synaptopodin (XP_020940689.1), Sus scrofa

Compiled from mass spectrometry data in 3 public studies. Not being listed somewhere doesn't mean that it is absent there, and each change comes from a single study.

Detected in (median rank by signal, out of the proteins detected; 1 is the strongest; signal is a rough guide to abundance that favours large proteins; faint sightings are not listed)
  triceps brachii muscle: no. 470 of 950 (1 study)
  heart: no. 570 of 1300 (2 studies, 430 to 720)
  skeletal muscle: no. 730 of 1800 (2 studies, 720 to 740)
  skeletal muscle (upper arm): no. 760 of 1600 (1 study)
  skeletal muscle (thigh): no. 840 of 1700 (1 study)
  muscle satellite cells: no. 1400 of 2700 (1 study)